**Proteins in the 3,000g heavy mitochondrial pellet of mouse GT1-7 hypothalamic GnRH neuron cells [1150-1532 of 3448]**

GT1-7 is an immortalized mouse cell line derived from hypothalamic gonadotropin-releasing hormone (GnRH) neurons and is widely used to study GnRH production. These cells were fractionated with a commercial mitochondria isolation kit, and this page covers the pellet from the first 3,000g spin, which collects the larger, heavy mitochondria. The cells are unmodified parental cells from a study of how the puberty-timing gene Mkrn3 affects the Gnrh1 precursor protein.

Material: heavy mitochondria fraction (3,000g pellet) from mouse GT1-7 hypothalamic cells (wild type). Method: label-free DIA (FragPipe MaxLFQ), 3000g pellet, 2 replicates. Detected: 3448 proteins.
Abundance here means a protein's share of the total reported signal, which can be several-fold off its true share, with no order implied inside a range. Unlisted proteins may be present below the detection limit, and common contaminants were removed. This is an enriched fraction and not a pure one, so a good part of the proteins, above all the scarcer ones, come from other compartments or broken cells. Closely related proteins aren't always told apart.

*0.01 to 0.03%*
gene	description	annotated in
Abhd11	sn-1-specific diacylglycerol lipase ABHD11	mitochondrion
Abhd16a	Phosphatidylserine lipase ABHD16A	membrane
Abi1	Abl interactor 1	cytoplasm and nucleus
Acly	ATP-citrate synthase	cytoplasm and cytosol
Acot7	Cytosolic acyl coenzyme A thioester hydrolase	cytoplasm and cytosol
Acox1	Peroxisomal acyl-coenzyme A oxidase 1	peroxisome
Acox3	Peroxisomal acyl-coenzyme A oxidase 3	peroxisome
Adpgk	ADP-dependent glucokinase	secreted
Agpat1	1-acyl-sn-glycerol-3-phosphate acyltransferase alpha	endoplasmic reticulum
Aimp2	Aminoacyl tRNA synthase complex-interacting multifunctional protein 2	cytoplasm and cytosol
Alg5	Dolichyl-phosphate beta-glucosyltransferase	endoplasmic reticulum
Ankle2	Ankyrin repeat and LEM domain-containing protein 2	endoplasmic reticulum
Ankrd46	Ankyrin repeat domain-containing protein 46	membrane
Anp32b	Acidic leucine-rich nuclear phosphoprotein 32 family member B	nucleus
Anxa11	Annexin A11	cytoplasm and melanosome
Ap1g1	AP-1 complex subunit gamma-1	Golgi and cytoplasmic vesicle
Aplp2	Amyloid beta precursor like protein 2	cell membrane and nucleus
App	Amyloid-beta precursor protein	cell membrane and membrane
Arf5	ADP-ribosylation factor 5	Golgi and cytoplasm
Arfgap1	ADP-ribosylation factor GTPase-activating protein 1	cytoplasm and Golgi
Arfgap3	ADP-ribosylation factor GTPase-activating protein 3	cytoplasm and Golgi
Arfgef2	Brefeldin A-inhibited guanine nucleotide-exchange protein 2	cytoplasm and membrane
Arfip1	Arfaptin-1	Golgi
Arl8b	ADP-ribosylation factor-like protein 8B	late endosome membrane and lysosome
Armcx3	Armadillo repeat-containing X-linked protein 3	mitochondrion and cytoplasm
Atg3	Ubiquitin-like-conjugating enzyme ATG3	cytoplasm
Atxn2	Ataxin-2	cytoplasm
Aup1	Lipid droplet-regulating VLDL assembly factor AUP1	endoplasmic reticulum and lipid droplet
Bag2	BAG family molecular chaperone regulator 2	
Bckdk	Branched-chain alpha-ketoacid dehydrogenase kinase	mitochondrion
Brk1	Protein BRICK1	cytoplasm and cytoskeleton
Bub3	Mitotic checkpoint protein BUB3	nucleus and chromosome
Cad	Multifunctional protein CAD	cytoplasm and nucleus
Calm1	Calmodulin-1	cytoplasm and cytoskeleton
Calu	Calumenin	endoplasmic reticulum and Golgi
Camk2g	Calcium/calmodulin-dependent protein kinase type II subunit gamma	sarcoplasmic reticulum membrane
Capns1	Calpain small subunit 1	cytoplasm and cell membrane
Cask	Peripheral plasma membrane protein CASK	nucleus and cytoplasm
Casp3	Caspase-3	cytoplasm
Cbr1	Carbonyl reductase [NADPH] 1	cytoplasm
Ccdc22	Coiled-coil domain-containing protein 22	endosome and cytoplasm
Cd47	Leukocyte surface antigen CD47	cell membrane
Cd9	CD9 antigen	cell membrane and membrane
Cdc42se1	CDC42 small effector protein 1	cytoplasm and cytoskeleton
Cdk1	Cyclin-dependent kinase 1	nucleus and cytoplasm
Cdk2	Cyclin-dependent kinase 2	cytoplasm and cytoskeleton
Cfl2	Cofilin-2	nucleus and cytoplasm
Ckap5	Cytoskeleton-associated protein 5	cytoplasm and cytoskeleton
Clcn7	H(+)/Cl(-) exchange transporter 7	lysosome
Clptm1	Putative lipid scramblase CLPTM1	membrane
Clpx	ATP-dependent clpX-like chaperone, mitochondrial	mitochondrion
Cmc2	COX assembly mitochondrial protein 2 homolog	mitochondrion
Coa6	Cytochrome c oxidase assembly factor 6 homolog	mitochondrion
Copb1	Coatomer subunit beta	cytoplasm and Golgi
Copb2	Coatomer subunit beta'	cytoplasm and cytosol
Copg1	Coatomer subunit gamma-1	cytoplasm and cytosol
Cops6	COP9 signalosome complex subunit 6	cytoplasm and nucleus
Coro7	Coronin-7	Golgi and cytoplasmic vesicle
Cpne1	Copine-1	nucleus and cytoplasm
Cpt1a	Carnitine O-palmitoyltransferase 1, liver isoform	mitochondrion
Cpt2	Carnitine O-palmitoyltransferase 2, mitochondrial	mitochondrion
Crat	Carnitine O-acetyltransferase	endoplasmic reticulum and peroxisome
Creg1	Protein CREG1	secreted
Crip1	Cysteine-rich protein 1	
Crtap	Cartilage-associated protein	secreted and extracellular space
Csde1	Cold shock domain-containing protein E1	cytoplasm and stress granule
Cse1l	Exportin-2	cytoplasm and nucleus
Csnk2a2	Casein kinase II subunit alpha'	nucleus and cytoplasm
Ctps2	CTP synthase 2	
Cux1	Protein CASP	Golgi
Cyb5a	Cytochrome b5	endoplasmic reticulum and microsome membrane
Daglb	Diacylglycerol lipase-beta	cell membrane
Dap3	Small ribosomal subunit protein mS29	mitochondrion
Dbn1	Drebrin	cytoplasm and cell projection
Ddx21	Nucleolar RNA helicase 2	nucleus and nucleolus
Dhx9	ATP-dependent RNA helicase A	nucleus and nucleoplasm
Diablo	Diablo IAP-binding mitochondrial protein	mitochondrion and cytoplasm
Dnaja2	DnaJ homolog subfamily A member 2	membrane
Dnph1	5-hydroxymethyl-dUMP N-hydrolase	cytoplasm and nucleus
Eci2	Enoyl-CoA delta isomerase 2	mitochondrion and peroxisome
Ecsit	Evolutionarily conserved signaling intermediate in Toll pathway, mitochondrial	cytoplasm and nucleus
Edc4	Enhancer of mRNA-decapping protein 4	cytoplasm and p-body
Edf1	Endothelial differentiation-related factor 1	cytoplasm and nucleus
Ehd1	EH domain-containing protein 1	recycling endosome membrane and early endosome membrane
Ehd4	EH domain-containing protein 4	early endosome membrane and recycling endosome membrane
Eif1ax	Eukaryotic translation initiation factor 1A, X-chromosomal	cytoplasm
Eif2a	Eukaryotic translation initiation factor 2A	
Eif5b	Eukaryotic translation initiation factor 5B	cytoplasm
Emc10	ER membrane protein complex subunit 10	secreted and endoplasmic reticulum
Ergic3	Endoplasmic reticulum-Golgi intermediate compartment protein 3	endoplasmic reticulum and Golgi
Ermp1	Endoplasmic reticulum metallopeptidase 1	endoplasmic reticulum
Exoc4	Exocyst complex component 4	midbody and midbody ring
Ezr	Ezrin	apical cell membrane and cell projection
Faf2	FAS-associated factor 2	cytoplasm and lipid droplet
FAM120A	Constitutive coactivator of PPAR-gamma-like protein 1	cytoplasm and cell membrane
Fam136a	Protein FAM136A	
Fam177a1	Protein FAM177A1	
Fam3a	Protein FAM3A	secreted
Far1	Fatty acyl-CoA reductase 1	peroxisome
Farsb	Phenylalanine--tRNA ligase beta subunit	cytoplasm
Fbl	rRNA 2'-O-methyltransferase fibrillarin	nucleus and nucleolus
Fdxr	NADPH:adrenodoxin oxidoreductase, mitochondrial	mitochondrion
Fen1	Flap endonuclease 1	nucleus and nucleolus
Fermt2	Fermitin family homolog 2	cytoplasm and cell cortex
Fis1	Mitochondrial fission 1 protein	mitochondrion and peroxisome
Fkbp3	Peptidyl-prolyl cis-trans isomerase FKBP3	nucleus
Fkbp9	Peptidyl-prolyl cis-trans isomerase FKBP9	endoplasmic reticulum
Fras1	Extracellular matrix organizing protein FRAS1	cell membrane
Fth1	Ferritin heavy chain	cytoplasm and cytoplasmic vesicle
Ftl1	Ferritin light chain 1	cytoplasm and cytoplasmic vesicle
Fubp1	Far upstream element-binding protein 1	nucleus
Fundc2	FUN14 domain-containing protein 2	mitochondrion and nucleus
Fzd2	Frizzled-2	membrane and cell membrane
Gaa	Lysosomal alpha-glucosidase	lysosome
Gart	Trifunctional purine biosynthetic protein adenosine-3	
Gask1b	Golgi-associated kinase 1B	Golgi
Gatd3	Glutamine amidotransferase-like class 1 domain-containing protein 3, mitochondrial	mitochondrion
Gba1	Lysosomal acid glucosylceramidase	lysosome
Gcdh	Glutaryl-CoA dehydrogenase, mitochondrial	mitochondrion
Gdi2	Rab GDP dissociation inhibitor beta	cytoplasm and membrane
Glt8d2	Glycosyltransferase 8 domain-containing protein 2	membrane
Gna11	Guanine nucleotide-binding protein subunit alpha-11	cell membrane and cytoplasm
Gnaq	Guanine nucleotide-binding protein G(q) subunit alpha	cell membrane and Golgi
Golga3	Golgin subfamily A member 3	cytoplasm and Golgi
Golim4	Golgi integral membrane protein 4	Golgi and endosome membrane
Gopc	Golgi-associated PDZ and coiled-coil motif-containing protein	cytoplasm and Golgi
Gosr2	Golgi SNAP receptor complex member 2	Golgi and endoplasmic reticulum
Gpaa1	GPI-anchor transamidase component GPAA1	endoplasmic reticulum
Gps1	COP9 signalosome complex subunit 1	cytoplasm and nucleus
Gsn	Gelsolin	cytoplasm and cytoskeleton
H2bc9	Histone H2B type 1-H	nucleus and chromosome
Hdgfl2	Hepatoma-derived growth factor-related protein 2	cytoplasm and nucleus
Hgs	Hepatocyte growth factor-regulated tyrosine kinase substrate	cytoplasm and early endosome membrane
Hnrnpa0	Heterogeneous nuclear ribonucleoprotein A0	nucleus
Hnrnph1	Heterogeneous nuclear ribonucleoprotein H	nucleus and nucleoplasm
Hnrnpul2	Heterogeneous nuclear ribonucleoprotein U-like protein 2	nucleus
Hp1bp3	Heterochromatin protein 1-binding protein 3	nucleus and chromosome
Hsdl2	Hydroxysteroid dehydrogenase-like protein 2	peroxisome and mitochondrion
Hspa1b	Heat shock 70 kDa protein 1B	cytoplasm and cytoskeleton
Htatip2	Protein HTATIP2	cytoplasm
Huwe1	E3 ubiquitin-protein ligase HUWE1	cytoplasm and nucleus
Ilf3	Interleukin enhancer-binding factor 3	nucleus and nucleolus
Ilvbl	2-hydroxyacyl-CoA lyase 2	endoplasmic reticulum
Impdh2	Inosine-5'-monophosphate dehydrogenase 2	cytoplasm and nucleus
Itga6	Integrin alpha-6	cell membrane
Itpr3	Inositol 1,4,5-trisphosphate-gated calcium channel ITPR3	endoplasmic reticulum and cytoplasmic vesicle
Kank2	KN motif and ankyrin repeat domain-containing protein 2	cytoplasm and mitochondrion
Kif23	Kinesin-like protein KIF23	nucleus and cytoplasm
Kif2a	Kinesin-like protein KIF2A	cytoplasm and cytoskeleton
Kifc1	Kinesin-like protein KIFC1	nucleus and cytoplasm
Lamc1	Laminin subunit gamma-1	secreted and extracellular space
Lamtor2	Ragulator complex protein LAMTOR2	late endosome membrane and lysosome
Lamtor3	Ragulator complex protein LAMTOR3	late endosome membrane
Lap3	Cytosol aminopeptidase	cytoplasm
Lclat1	Lysocardiolipin acyltransferase 1	endoplasmic reticulum
Lgals9	Galectin-9	cytoplasm and nucleus
Lig1	DNA ligase 1	nucleus
Lmnb2	Lamin-B2	nucleus
Lnpk	Endoplasmic reticulum junction formation protein lunapark	endoplasmic reticulum
Lsg1	Large subunit GTPase 1 homolog	cytoplasm and endoplasmic reticulum
Lsm12	Protein LSM12	cytoplasm
Luc7l2	Putative RNA-binding protein Luc7-like 2	nucleus and nucleoplasm
Mab21l1	Putative nucleotidyltransferase MAB21L1	nucleus
Man1a2	Mannosyl-oligosaccharide 1,2-alpha-mannosidase IB	Golgi
Man2a1	Alpha-mannosidase 2	Golgi
Man2b1	Lysosomal alpha-mannosidase	lysosome
Map6	Microtubule-associated protein 6	cytoplasm and cytoskeleton
Marchf5	E3 ubiquitin-protein ligase MARCHF5	mitochondrion and endoplasmic reticulum
Mars1	Methionine--tRNA ligase, cytoplasmic	cytoplasm and cytosol
Matr3	Matrin-3	nucleus
Mccc2	Methylcrotonoyl-CoA carboxylase beta chain, mitochondrial	mitochondrion
Me2	NAD-dependent malic enzyme, mitochondrial	mitochondrion
Mecr	Enoyl-[acyl-carrier-protein] reductase, mitochondrial	mitochondrion
Mia3	Transport and Golgi organization protein 1 homolog	endoplasmic reticulum
Mical1	[F-actin]-monooxygenase MICAL1	cytoplasm and cytoskeleton
Micu2	Calcium uptake protein 2, mitochondrial	mitochondrion
Mogs	Mannosyl-oligosaccharide glucosidase	endoplasmic reticulum
Mpc2	Mitochondrial pyruvate carrier 2	mitochondrion
Mprip	Myosin phosphatase Rho-interacting protein	cytoplasm and cytoskeleton
Mrpl1	Large ribosomal subunit protein uL1m	mitochondrion
Mrpl15	Large ribosomal subunit protein uL15m	mitochondrion
Mrpl2	Large ribosomal subunit protein uL2m	mitochondrion
Mrpl21	Large ribosomal subunit protein bL21m	mitochondrion
Mrpl27	Large ribosomal subunit protein bL27m	mitochondrion
Mrpl39	Large ribosomal subunit protein mL39	mitochondrion
Mrpl40	Large ribosomal subunit protein mL40	mitochondrion
Mrpl41	Large ribosomal subunit protein mL41	mitochondrion
Mrpl43	Large ribosomal subunit protein mL43	mitochondrion
Mrpl45	Large ribosomal subunit protein mL45	mitochondrion
Mrpl46	Large ribosomal subunit protein mL46	mitochondrion
Mrpl47	Large ribosomal subunit protein uL29m	mitochondrion
Mrpl50	Large ribosomal subunit protein mL50	mitochondrion
Mrpl51	Large ribosomal subunit protein mL51	mitochondrion
Mrps14	Small ribosomal subunit protein uS14m	mitochondrion
Mrps18a	Large ribosomal subunit protein mL66	mitochondrion
Mrps21	Small ribosomal subunit protein bS21m	mitochondrion
Mrps31	Small ribosomal subunit protein mS31	mitochondrion
Mrps5	Small ribosomal subunit protein uS5m	mitochondrion
Mrps6	Small ribosomal subunit protein bS6m	mitochondrion
Mrps7	Small ribosomal subunit protein uS7m	mitochondrion
Msh2	DNA mismatch repair protein Msh2	nucleus and chromosome
Mta2	Metastasis-associated protein MTA2	nucleus
Mtap	S-methyl-5'-thioadenosine phosphorylase	cytoplasm and nucleus
Mtfr1l	Mitochondrial fission regulator 1-like	mitochondrion
Mthfd1	C-1-tetrahydrofolate synthase, cytoplasmic	cytoplasm
Myef2	Myelin expression factor 2	nucleus
Myo5a	Unconventional myosin-Va	
Naa15	N-alpha-acetyltransferase 15, NatA auxiliary subunit	cytoplasm and nucleus
Nap1l1	Nucleosome assembly protein 1-like 1	nucleus and cytoplasm
Naxd	ATP-dependent (S)-NAD(P)H-hydrate dehydratase	mitochondrion
Ncstn	Nicastrin	membrane and cytoplasmic vesicle membrane
Ndc1	Nucleoporin NDC1	nucleus and nuclear pore complex
Ndufa1	NADH dehydrogenase [ubiquinone] 1 alpha subcomplex subunit 1	mitochondrion
Ndufa11	NADH dehydrogenase [ubiquinone] 1 alpha subcomplex subunit 11	mitochondrion
Nectin2	Nectin-2	cell membrane
Nfrkb	Nuclear factor related to kappa-B-binding protein	nucleus
Nfs1	Cysteine desulfurase	mitochondrion
Nmt1	Glycylpeptide N-tetradecanoyltransferase 1	cytoplasm and cytosol
Nolc1	Nucleolar and coiled-body phosphoprotein 1	nucleus and nucleolus
Nploc4	Nuclear protein localization protein 4 homolog	cytoplasm and cytosol
Npnt	Nephronectin	secreted and extracellular space
Nsfl1c	NSFL1 cofactor p47	nucleus and Golgi
Nudt21	Cleavage and polyadenylation specificity factor subunit 5	nucleus and cytoplasm
Nup93	Nuclear pore complex protein Nup93	nucleus and nuclear pore complex
Ogfod3	2-oxoglutarate and iron-dependent oxygenase domain-containing protein 3	membrane
Oxsr1	Serine/threonine-protein kinase OSR1	cytoplasm
Pak4	Serine/threonine-protein kinase PAK 4	cytoplasm
Palld	Palladin	cytoplasm and cytoskeleton
Parp1	Poly [ADP-ribose] polymerase 1	chromosome and nucleus
Pcyox1	Prenylcysteine oxidase 1	lysosome
Pdlim1	PDZ and LIM domain protein 1	cytoplasm and cytoskeleton
Pdlim4	PDZ and LIM domain protein 4	cytoplasm and cytoskeleton
Pds5b	Sister chromatid cohesion protein PDS5 homolog B	nucleus
Pex14	Peroxisomal membrane protein PEX14	peroxisome
Pfdn2	Prefoldin subunit 2	nucleus and cytoplasm
Pfdn6	Prefoldin subunit 6	
Piezo1	Piezo-type mechanosensitive ion channel component 1	endoplasmic reticulum and cell membrane
Pigk	GPI-anchor transamidase	endoplasmic reticulum
Pigt	GPI-anchor transamidase component PIGT	endoplasmic reticulum
Pin1	Peptidyl-prolyl cis-trans isomerase NIMA-interacting 1	nucleus and cytoplasm
Pip4k2c	Phosphatidylinositol 5-phosphate 4-kinase type-2 gamma	endoplasmic reticulum and cytoplasm
Pip4p1	Type 1 phosphatidylinositol 4,5-bisphosphate 4-phosphatase	late endosome membrane and lysosome
Pitpnb	Phosphatidylinositol transfer protein beta isoform	Golgi and endoplasmic reticulum
Pitrm1	Presequence protease, mitochondrial	mitochondrion
Pkn2	Serine/threonine-protein kinase N2	cytoplasm and nucleus
Pkp2	Plakophilin-2	nucleus and cell junction
Plcb3	1-phosphatidylinositol 4,5-bisphosphate phosphodiesterase beta-3	cytoplasm and membrane
Pld3	5'-3' exonuclease PLD3	endoplasmic reticulum and lysosome
Plxnb2	Plexin-B2	cell membrane
Pofut1	GDP-fucose protein O-fucosyltransferase 1	endoplasmic reticulum
Poldip2	Polymerase delta-interacting protein 2	mitochondrion and nucleus
Ppox	Protoporphyrinogen oxidase	mitochondrion
Ppp1cc	Serine/threonine-protein phosphatase PP1-gamma catalytic subunit	cytoplasm and nucleus
Prkaca	cAMP-dependent protein kinase catalytic subunit alpha	cytoplasm and cell membrane
Prpf3	U4/U6 small nuclear ribonucleoprotein Prp3	nucleus
Prpf8	Pre-mRNA-processing-splicing factor 8	nucleus
Prpsap1	Phosphoribosyl pyrophosphate synthase-associated protein 1	
Prrc1	Protein PRRC1	Golgi and cytoplasm
Psmb3	Proteasome subunit beta type-3	cytoplasm and nucleus
Psmb8	Proteasome subunit beta type-8	cytoplasm and nucleus
Psmd13	26S proteasome non-ATPase regulatory subunit 13	
Psmd5	26S proteasome non-ATPase regulatory subunit 5	
Psmd7	26S proteasome non-ATPase regulatory subunit 7	
Psmd9	26S proteasome non-ATPase regulatory subunit 9	
Psme3	Proteasome activator complex subunit 3	nucleus and cytoplasm
Ptges2	Prostaglandin E synthase 2	Golgi and nucleus
Pum2	Pumilio homolog 2	cytoplasm and cytoplasmic granule
Rab35	Ras-related protein Rab-35	cell membrane and membrane
Racgap1	Rac GTPase-activating protein 1	nucleus and cytoplasm
Rai14	Ankycorbin	cytoplasm and cytoskeleton
Raly	RNA-binding protein Raly	nucleus
Ranbp2	E3 SUMO-protein ligase RanBP2	nucleus and nuclear pore complex
Ranbp3	Ran-binding protein 3	cytoplasm and nucleus
Rars1	Arginine--tRNA ligase, cytoplasmic	cytoplasm and cytosol
Rbbp4	Histone-binding protein RBBP4	nucleus and chromosome
Rbm14	RNA-binding protein 14	nucleus and nucleolus
Rbm42	RNA-binding protein 42	nucleus and cytoplasm
Rbms2	RNA-binding motif, single-stranded-interacting protein 2	nucleus
Rbmxl1	RNA binding motif protein, X-linked-like-1	nucleus
Rbx1	E3 ubiquitin-protein ligase RBX1	cytoplasm and nucleus
Rcc2	Protein RCC2	nucleus and nucleolus
Reps1	RalBP1-associated Eps domain-containing protein 1	membrane and clathrin-coated pit
Rfc2	Replication factor C subunit 2	nucleus
Rheb	GTP-binding protein Rheb	endomembrane system and lysosome
Rhox5	Homeobox protein Rhox5	nucleus
Rnh1	Ribonuclease inhibitor	cytoplasm and nucleus
Safb	Scaffold attachment factor B1	nucleus
Samm50	Sorting and assembly machinery component 50 homolog	mitochondrion and cytoplasm
Sarnp	SAP domain-containing ribonucleoprotein	nucleus
Sart3	Spliceosome associated factor 3, U4/U6 recycling protein	nucleus and nucleoplasm
Scamp2	Secretory carrier-associated membrane protein 2	Golgi and recycling endosome membrane
Sco2	Protein SCO2 homolog, mitochondrial	mitochondrion
Scyl1	N-terminal kinase-like protein	cytoplasm and cytoskeleton
Sdk1	Protein sidekick-1	cell membrane and synapse
Sec11a	Signal peptidase complex catalytic subunit SEC11A	endoplasmic reticulum
Sec23b	Protein transport protein Sec23B	cytoplasmic vesicle and copii-coated vesicle membrane
Sec61a1	Protein transport protein Sec61 subunit alpha isoform 1	endoplasmic reticulum
Sema4b	Semaphorin-4B	membrane
Septin5	Septin-5	cytoplasm and cytoskeleton
Serpinb1a	Leukocyte elastase inhibitor A	secreted and cytoplasm
Sf1	Splicing factor 1	nucleus
Sf3a3	Splicing factor 3A subunit 3	nucleus
Sf3b1	Splicing factor 3B subunit 1	nucleus
Sf3b5	Splicing factor 3B subunit 5	nucleus
Sil1	Nucleotide exchange factor SIL1	endoplasmic reticulum
Sipa1l1	Signal-induced proliferation-associated 1-like protein 1	cytoplasm and cytoskeleton
Slc2a1	Solute carrier family 2, facilitated glucose transporter member 1	cell membrane and photoreceptor inner segment
Slc38a2	Sodium-coupled neutral amino acid symporter 2	cell membrane
Slc39a7	Zinc transporter SLC39A7	endoplasmic reticulum and Golgi
Slc44a2	Choline transporter-like protein 2	cell membrane and mitochondrion
Slc5a3	Sodium/myo-inositol cotransporter	apical cell membrane and basolateral cell membrane
Slmap	Sarcolemmal membrane-associated protein	cell membrane and sarcolemma
Smc1a	Structural maintenance of chromosomes protein 1A	nucleus and chromosome
Smc2	Structural maintenance of chromosomes protein 2	nucleus and cytoplasm
Smc3	Structural maintenance of chromosomes protein 3	nucleus and chromosome
Smpd2	Sphingomyelin phosphodiesterase 2	cell membrane
Snrpa	U1 small nuclear ribonucleoprotein A	nucleus
Sntb2	Beta-2-syntrophin	membrane and cytoplasmic vesicle
Snu13	NHP2-like protein 1	nucleus and nucleolus
Snx1	Sorting nexin-1	endosome membrane and Golgi
Snx18	Sorting nexin-18	endomembrane system and endosome membrane
Snx5	Sorting nexin-5	endosome and early endosome
Snx6	Sorting nexin-6	early endosome membrane and cytoplasmic vesicle
Snx9	Sorting nexin-9	cytoplasmic vesicle membrane and cell membrane
Sod1	Superoxide dismutase [Cu-Zn]	cytoplasm and nucleus
Sod2	Superoxide dismutase [Mn], mitochondrial	mitochondrion
Sorbs2	Sorbin and SH3 domain-containing protein 2	cytoplasm and perinuclear region
Spcs3	Signal peptidase complex subunit 3	endoplasmic reticulum
Specc1l	Cytospin-A	cytoplasm and cytoskeleton
Sri	Sorcin	cytoplasm and sarcoplasmic reticulum membrane
Srp68	Signal recognition particle subunit SRP68	cytoplasm and nucleus
Srpra	Signal recognition particle receptor subunit alpha	endoplasmic reticulum
Srsf10	Serine/arginine-rich splicing factor 10	nucleus
St13	Hsc70-interacting protein	cytoplasm
Steap3	Metalloreductase STEAP3	endosome membrane
Stk3	Serine/threonine-protein kinase 3	cytoplasm and nucleus
Strn	Striatin	cytoplasm and membrane
Stx5	Syntaxin-5	endoplasmic reticulum and Golgi
Stxbp3	Syntaxin-binding protein 3	cytoplasm and cytosol
Supt16h	FACT complex subunit SPT16	nucleus and chromosome
Susd2	Sushi domain-containing protein 2	cell membrane
Tdrkh	Tudor and KH domain-containing protein	cytoplasm and mitochondrion
Timm10b	Mitochondrial import inner membrane translocase subunit Tim10 B	mitochondrion
Timmdc1	Complex I assembly factor TIMMDC1, mitochondrial	mitochondrion
Tjp2	Tight junction protein 2	cell junction and adherens junction
Tm2d2	TM2 domain-containing protein 2	membrane
Tmco1	Calcium load-activated calcium channel	endoplasmic reticulum and Golgi
Tmem120a	Transmembrane protein 120A	cell membrane and nucleus
Tmem126a	Transmembrane protein 126A	mitochondrion
Tmem245	Transmembrane protein 245	membrane
Tmem258	Dolichyl-diphosphooligosaccharide--protein glycosyltransferase subunit TMEM258	membrane and endoplasmic reticulum
Tmx4	Thioredoxin-related transmembrane protein 4	nucleus and endoplasmic reticulum
Tnpo1	Transportin-1	cytoplasm and nucleus
Tom1	Target of Myb1 membrane trafficking protein	cytoplasm and endosome membrane
Tomm34	Mitochondrial import receptor subunit TOM34	cytoplasm and mitochondrion
Tomm40	Mitochondrial import receptor subunit TOM40 homolog	mitochondrion
Tomm5	Mitochondrial import receptor subunit TOM5 homolog	mitochondrion
Tor1aip1	Torsin-1A-interacting protein 1	nucleus
Tor1aip2	Torsin-1A-interacting protein 2	endoplasmic reticulum and nucleus
Tp53	Cellular tumor antigen p53	cytoplasm and nucleus
Tpp2	Tripeptidyl-peptidase 2	cytoplasm and nucleus
Tra2b	Transformer-2 protein homolog beta	nucleus
Trappc3	Trafficking protein particle complex subunit 3	Golgi and endoplasmic reticulum
Tspan7	Tetraspanin-7	membrane
Tubg1	Tubulin gamma-1 chain	cytoplasm and cytoskeleton
Tyms	Thymidylate synthase	nucleus and cytoplasm
Ubap2l	Ubiquitin-associated protein 2-like	nucleus and chromosome
Ube2j1	Ubiquitin-conjugating enzyme E2 J1	endoplasmic reticulum
Ubl4a	Ubiquitin-like protein 4A	cytoplasm and cytosol
Ubqln2	Ubiquilin-2	cytoplasm and nucleus
Ufc1	Ubiquitin-fold modifier-conjugating enzyme 1	
Ugdh	UDP-glucose 6-dehydrogenase	
Uqcc5	Ubiquinol-cytochrome c reductase complex assembly factor 5	mitochondrion
Usp14	Ubiquitin carboxyl-terminal hydrolase 14	cytoplasm and cell membrane
Vac14	Protein VAC14 homolog	endosome membrane and microsome membrane
Vbp1	Prefoldin subunit 3	cytoplasm and nucleus
Vma22	Vacuolar ATPase assembly protein VMA22	endosome and lysosome
Vps29	Vacuolar protein sorting-associated protein 29	cytoplasm and membrane
Wdr45b	WD repeat domain phosphoinositide-interacting protein 3	preautophagosomal structure and lysosome
Ybx3	Y-box-binding protein 3	cytoplasm and nucleus
Yif1b	Protein YIF1B	endoplasmic reticulum and Golgi
Zc3hav1	Zinc finger CCCH-type antiviral protein 1	cytoplasm and nucleus
Zdhhc20	Palmitoyltransferase ZDHHC20	Golgi and cell membrane